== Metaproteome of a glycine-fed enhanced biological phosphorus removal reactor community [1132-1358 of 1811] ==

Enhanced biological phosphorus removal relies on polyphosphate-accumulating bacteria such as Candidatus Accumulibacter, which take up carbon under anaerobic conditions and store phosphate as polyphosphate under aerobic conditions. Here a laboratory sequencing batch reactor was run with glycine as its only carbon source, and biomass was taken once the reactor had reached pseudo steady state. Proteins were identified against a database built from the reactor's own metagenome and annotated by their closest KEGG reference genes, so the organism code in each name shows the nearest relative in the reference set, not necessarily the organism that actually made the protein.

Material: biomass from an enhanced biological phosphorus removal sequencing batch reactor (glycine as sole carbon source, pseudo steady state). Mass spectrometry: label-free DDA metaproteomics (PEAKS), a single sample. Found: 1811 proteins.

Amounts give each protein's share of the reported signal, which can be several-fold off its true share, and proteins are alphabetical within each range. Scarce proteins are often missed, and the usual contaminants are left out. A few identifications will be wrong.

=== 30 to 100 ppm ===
dihydroxy-acid dehydratase (aav:Aave_1506); TolB protein (aav:Aave_3406); 3-oxoadipyl-CoA thiolase (aav:Aave_3944); two-component system, chemotaxis family, sensor kinase CheA (aav:Aave_4378); ack:C380_03070; NitT/TauT family transport system substrate-binding protein (ack:C380_13550); iron complex outermembrane recepter protein (adn:Alide_1587); sulfite oxidase (ajs:Ajs_0035); enolase (ajs:Ajs_0997); acyl-CoA dehydrogenase (amon:H9L24_02810); branched-chain amino acid transport system substrate-binding protein (amon:H9L24_03220); aromatic-amino-acid transaminase (amon:H9L24_05270); 3-oxoacid CoA-transferase subunit A (amon:H9L24_05800); electron-transferring-flavoprotein dehydrogenase (amon:H9L24_05890); acetyl-CoA C-acetyltransferase (amon:H9L24_05980); aconitate hydratase 2 / 2-methylisocitrate dehydratase (amon:H9L24_08540); malate dehydrogenase (amon:H9L24_08560); succinate dehydrogenase / fumarate reductase, flavoprotein subunit (amon:H9L24_08580).
succinate dehydrogenase / fumarate reductase, iron-sulfur subunit (amon:H9L24_08585); phosphoenolpyruvate carboxykinase (GTP) (amon:H9L24_15055); amon:H9L24_15905; long-chain acyl-CoA synthetase (amon:H9L24_17010); putative redox protein (amon:H9L24_19190); ubiquinol-cytochrome c reductase iron-sulfur subunit (amon:H9L24_19880); acetylornithine/N-succinyldiaminopimelate aminotransferase (amon:H9L24_21050); apah:KB221_06025; isoamylase (app:CAP2UW1_0257); acyl carrier protein (app:CAP2UW1_1539); arac:E0W69_019700; arad:KI609_20295; starch-binding outer membrane protein SusE/F (arb:A9P82_11445); ark:D6B99_14275; aspartate aminotransferase (ars:ADJ73_02320); 2-methylfumaryl-CoA hydratase (ars:ADJ73_08750); phosphoglycerate kinase (ars:ADJ73_11650); ars:ADJ73_12165.
superoxide dismutase, Fe-Mn family (ater:MW290_23145); large subunit ribosomal protein L21 (aus:IPK37_00400); large subunit ribosomal protein L19 (aus:IPK37_00850); dTDP-4-dehydrorhamnose 3,5-epimerase (aus:IPK37_01520); ethylmalonyl-CoA mutase (aus:IPK37_01675); multifunctional 2-oxoglutarate metabolism enzyme (aus:IPK37_01925); short-chain 2-methylacyl-CoA dehydrogenase (aus:IPK37_02155); aspartate-semialdehyde dehydrogenase (aus:IPK37_03945); aus:IPK37_04610; S-(hydroxymethyl)mycothiol dehydrogenase (aus:IPK37_05875); aus:IPK37_06135; myo-inositol-1-phosphate synthase (aus:IPK37_06985); aus:IPK37_07645; aus:IPK37_08660; aus:IPK37_09405; aus:IPK37_09945; glutamate dehydrogenase (NADP+) (aus:IPK37_10330); aminomuconate-semialdehyde/2-hydroxymuconate-6-semialdehyde dehydrogenase (aus:IPK37_11700).
chaperonin GroEL (aus:IPK37_11895); cold shock protein (aus:IPK37_12135); NADH-quinone oxidoreductase subunit B (aus:IPK37_12930); NADH-quinone oxidoreductase subunit E (aus:IPK37_12945); DNA-directed RNA polymerase subunit beta (aus:IPK37_13245); small subunit ribosomal protein S3 (aus:IPK37_13320); carbonic anhydrase (aus:IPK37_13480); NADH-dependent peroxiredoxin subunit F (aus:IPK37_13755); 2-(1,2-epoxy-1,2-dihydrophenyl)acetyl-CoA isomerase (aus:IPK37_13780); aus:IPK37_13800; aus:IPK37_13880; peptidylprolyl isomerase (aus:IPK37_17310); aus:IPK37_18040; peptide-methionine (R)-S-oxide reductase (aus:IPK37_18600); aus:IPK37_18700; ubiquinol-cytochrome c reductase cytochrome b subunit (aus:IPK37_19095); beg:INE88_02304; bop:AXW83_02330.
small subunit ribosomal protein S12 (bop:AXW83_08640); bop:AXW83_14105; acetyl-CoA C-acetyltransferase (bop:AXW83_16315); brg:A4249_06235; bsb:Bresu_0767; pyruvate, orthophosphate dikinase (bsb:Bresu_2769); elongation factor Tu (cad:Curi_c22650); TonB-dependent starch-binding outer membrane protein SusC (cao:Celal_2529); cgam:PFY09_19970; chz:CHSO_1572; pyruvate dehydrogenase E1 component (cmet:K6K41_18950); cpoy:GP475_03430; dimethylamine corrinoid protein (csci:HDCHBGLK_00478); anaerobic nitric oxide reductase flavorubredoxin (csh:Closa_0074); ctai:NCTC12078_00634; F-type H+-transporting ATPase subunit gamma (ctt:CtCNB1_0335); ctt:CtCNB1_0519; ctt:CtCNB1_0641.
branched-chain amino acid transport system ATP-binding protein (ctt:CtCNB1_0892); polyribonucleotide nucleotidyltransferase (ctt:CtCNB1_1057); dihydroxy-acid dehydratase (ctt:CtCNB1_1802); acyl-CoA dehydrogenase (ctt:CtCNB1_2982); succinate dehydrogenase / fumarate reductase, iron-sulfur subunit (ctt:CtCNB1_3393); dihydroxy-acid dehydratase (dac:Daci_2756); TolB protein (dac:Daci_3394); acetoacetyl-CoA reductase (dac:Daci_3602); aspartate-semialdehyde dehydrogenase (dar:Daro_0865); electron transfer flavoprotein beta subunit (dar:Daro_1211); thiaminase (transcriptional activator TenA) (dco:SAMEA4475696_0004); dTDP-4-dehydrorhamnose 3,5-epimerase (dco:SAMEA4475696_0713); large subunit ribosomal protein L15 (dco:SAMEA4475696_2047); small subunit ribosomal protein S3 (dco:SAMEA4475696_2060); deq:XM25_01785; deq:XM25_05420; cold shock protein (deq:XM25_10890); TonB-dependent starch-binding outer membrane protein SusC (dori:FH5T_04440).
dori:FH5T_08875; branched-chain amino acid transport system substrate-binding protein (dpy:BA022_01375); TolB protein (dpy:BA022_03310); propionyl-CoA carboxylase beta chain (dpy:BA022_04850); elongation factor Tu (dsu:Dsui_0361); molecular chaperone DnaK (dsu:Dsui_3081); elongation factor Tu (ebf:D782_0374); eco:b1673; phosphoenolpyruvate carboxykinase (GTP) (eke:EK0264_08120); biopolymer transport protein ExbB (eol:Emtol_4258); starch-binding outer membrane protein, SusD/RagB family (eva:EIB75_15140); large subunit ribosomal protein L17 (fle:KI610_01875); large subunit ribosomal protein L7/L12 (fls:GLV81_09990); phosphoenolpyruvate carboxykinase (GTP) (fls:GLV81_18930); L-serine dehydratase (fma:FMG_1503); fpec:Q1W71_21215; hydroxyacylglutathione hydrolase (got:AXE85_06925); cytochrome c oxidase cbb3-type subunit I/II (hhy:Halhy_0010).
glycine hydroxymethyltransferase (hhy:Halhy_2715); F-type H+/Na+-transporting ATPase subunit beta (hhy:Halhy_3110); peptidyl-prolyl cis-trans isomerase D (hhy:Halhy_3384); small subunit ribosomal protein S3 (hhy:Halhy_4748); SecD/SecF fusion protein (hhy:Halhy_6212); OmpA-OmpF porin, OOP family (hhy:Halhy_6532); branched-chain amino acid transport system substrate-binding protein (ica:Intca_0360); adenosylhomocysteinase (ica:Intca_2510); ica:Intca_2546; succinyl-CoA synthetase alpha subunit (iro:RT717_27460); alpha-glucoside transport system substrate-binding protein (jme:EEW87_011645); catalase (jte:ASJ30_09025); kaq:L0B70_04455; kfl:Kfla_2711; DNA polymerase III subunit beta (kia:G8A07_00010); branched-chain amino acid transport system substrate-binding protein (kia:G8A07_08065); succinate dehydrogenase / fumarate reductase, iron-sulfur subunit (kia:G8A07_12905); lacs:H4075_05295.
3-oxoacid CoA-transferase subunit B (lim:L103DPR2_02251); acetyl-CoA C-acetyltransferase (lmoi:VV02_08990); multiple sugar transport system ATP-binding protein (lmoi:VV02_20775); mcos:GM418_02940; large subunit ribosomal protein L11 (mda:IPZ59_09085); isocitrate lyase (melm:C7H73_10995); methylmalonyl-CoA mutase (mgg:MPLG2_2242); iron complex outermembrane recepter protein (miu:ABE85_20380); isocitrate lyase (mjd:JDM601_2004); iron complex outermembrane recepter protein (mnr:ACZ75_07420); formamidase (msm:MSMEG_5335); mvd:AWU67_09825; OmpA-OmpF porin, OOP family (myr:MYRA21_0986); myr:MYRA21_3390; ribose transport system substrate-binding protein (naei:GCM126_07640); (4S)-4-hydroxy-5-phosphonooxypentane-2,3-dione isomerase (nann:O0S08_39830); acetyl-CoA synthetase (nfa:NFA_41510); nft:FBF37_01335.
acyl carrier protein (niv:JY500_14930); 2-hydroxymuconate-semialdehyde hydrolase (nml:Namu_4111); nso:NIASO_08955; nso:NIASO_12100; superoxide dismutase, Fe-Mn family (nso:NIASO_13070); nso:NIASO_18845; 3-(hydroxyamino)phenol mutase (paqa:K9V56_006610); pazo:AYR47_11905; isocitrate dehydrogenase (pde:Pden_2961); pfer:IRI77_05290; molecular chaperone DnaK (pgo:FSB84_25985); phe:Phep_0345; malate dehydrogenase (pkt:AT984_09425); small subunit ribosomal protein S9 (pkt:AT984_15145); acyl-CoA dehydrogenase (pkt:AT984_17985); pls:VT03_29145; pmuc:ING2E5A_1429; DNA polymerase III subunit beta (pol:Bpro_0002).
small subunit ribosomal protein S3 (pol:Bpro_0262); F-type H+-transporting ATPase subunit gamma (pol:Bpro_0326); F-type H+/Na+-transporting ATPase subunit beta (pol:Bpro_0327); electron-transferring-flavoprotein dehydrogenase (pol:Bpro_1895); TolB protein (pol:Bpro_1984); methylmalonyl-CoA mutase (pol:Bpro_2161); pol:Bpro_3194; polyribonucleotide nucleotidyltransferase (pol:Bpro_3260); DNA-directed RNA polymerase subunit beta (pol:Bpro_4442); pph:Ppha_1069; elongation factor Tu (ppn:Palpr_1718); S-adenosylmethionine synthetase (prv:G7070_16360); psac:PSM36_1355; malate dehydrogenase (psac:PSM36_2514); elongation factor Tu (psac:PSM36_2930); phosphoenolpyruvate carboxykinase (ATP) (psac:PSM36_3393); F-type H+/Na+-transporting ATPase subunit beta (pscq:KHQ08_15340); starch-binding outer membrane protein, SusD/RagB family (pseg:D3H65_10150).
malate dehydrogenase (ran:Riean_0627); electron transfer flavoprotein beta subunit (rbh:B4966_07610); citrate synthase (rdp:RD2015_2753); iron complex outermembrane recepter protein (rdp:RD2015_4718); TRAP-type transport system periplasmic protein (rgu:A4W93_17445); acetylornithine/N-succinyldiaminopimelate aminotransferase (rta:Rta_27880); rup:DTQ70_07345; glyceraldehyde 3-phosphate dehydrogenase (saal:L336_0093); saal:L336_0504; RNA polymerase primary sigma factor (saal:L336_0594); saal:L336_0724; saal:L336_0940; sbag:UW38_C0001G0129; ATP-dependent Clp protease ATP-binding subunit ClpB (sbag:UW38_C0001G0682); mannose-6-phosphate isomerase (sbe:RAAC3_TM7C01G0309); branched-chain amino acid transport system substrate-binding protein (scd:Spica_0835); barbiturase (serw:FY030_02810); glucose-1-phosphate cytidylyltransferase (serw:FY030_14635).
peptide/nickel transport system substrate-binding protein (shum:STHU_50450); isocitrate dehydrogenase (shz:shn_08585); acetyl-CoA synthetase (shz:shn_19870); aldehyde dehydrogenase (simp:C6571_09630); D-apionate oxidoisomerase (smon:AWR27_07850); dihydroxy-acid dehydratase (snn:EWH46_19835); glutamate dehydrogenase (NADP+) (ttz:FHG85_03495); 3-oxoadipyl-CoA thiolase (vei:Veis_0302); beta-alanine--pyruvate transaminase (vei:Veis_4437); 1,4-alpha-glucan branching enzyme (yim:J5M86_10320); copper homeostasis protein (lipoprotein) (zga:ZOBELLIA_3310).